## Human HEK cells overexpressing wild-type SPG7 versus uninduced

HEK cells carrying a doxycycline-inducible His-tagged wild-type SPG7 (paraplegin) were induced with doxycycline or kept uninduced with DMSO. SPG7 forms the heteromeric m-AAA protease with AFG3L2 in the mitochondrial inner membrane.

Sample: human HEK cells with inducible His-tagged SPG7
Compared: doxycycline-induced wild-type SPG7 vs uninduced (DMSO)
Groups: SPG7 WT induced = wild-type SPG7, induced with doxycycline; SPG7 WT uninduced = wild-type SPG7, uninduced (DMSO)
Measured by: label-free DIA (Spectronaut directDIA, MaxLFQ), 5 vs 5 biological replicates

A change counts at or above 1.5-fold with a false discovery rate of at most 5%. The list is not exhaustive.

Of 8707 proteins compared, 13 were higher and 5 lower in “SPG7 WT induced” than in “SPG7 WT uninduced”.

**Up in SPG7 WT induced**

| gene | name | fold |
| --- | --- | --- |
| SPG7 | Mitochondrial inner membrane m-AAA protease component paraplegin | 34× |
| ATF4 | Cyclic AMP-dependent transcription factor ATF-4 | 2.5× |
| SLC6A9 | Sodium- and chloride-dependent glycine transporter 1 | 2.4× |
| DDIT4 | DNA damage-inducible transcript 4 protein | 2.4× |
| PCK2 | Phosphoenolpyruvate carboxykinase [GTP], mitochondrial | 2.2× |
| IFRD1 | Interferon-related developmental regulator 1 | 2.2× |
| CTH | Cystathionine gamma-lyase | 2× |
| ASS1 | Argininosuccinate synthase | 1.9× |
| OSTC | Oligosaccharyltransferase complex subunit OSTC | 1.7× |
| ASNS | Asparagine synthetase [glutamine-hydrolyzing] | 1.6× |
| ALDH1L2 | Mitochondrial 10-formyltetrahydrofolate dehydrogenase | 1.6× |
| SESN2 | Sestrin-2 | 1.6× |
| CISD1 | CDGSH iron-sulfur domain-containing protein 1 | 1.6× |

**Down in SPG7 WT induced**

| gene name | description | fold |
| --- | --- | --- |
| POSTN | Periostin | 2.4× |
| ACOT13 | Acyl-coenzyme A thioesterase 13 | 1.6× |
| DPH5 | Diphthine methyl ester synthase | 1.6× |
| RBM42 | RNA-binding protein 42 | 1.5× |
| GTPBP6 | Putative GTP-binding protein 6 | 1.5× |

Apart from SPG7 itself, the rising proteins are mostly integrated stress response targets, including ATF4, DDIT4, ASNS, CTH, ASS1, ALDH1L2, PCK2 and SESN2, suggesting that excess SPG7 mildly disturbs mitochondrial proteostasis. Doxycycline can itself weakly inhibit mitochondrial translation.